Title: Danio rerio foxk2b – Forkhead box protein K2 [E7FFM9]

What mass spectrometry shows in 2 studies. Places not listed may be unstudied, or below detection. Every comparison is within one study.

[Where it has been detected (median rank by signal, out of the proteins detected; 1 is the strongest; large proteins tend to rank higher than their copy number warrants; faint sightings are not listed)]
- PAC2 cells  no. 2000 of 6400 (1 study)
- larva  no. 4200 of 6000 (1 study)

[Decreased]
- day 18 (early stationary phase) vs day 7 (mid-exponential phase) [zebrafish PAC2 embryonic cell line cultured cells]: 1.5× (n=3)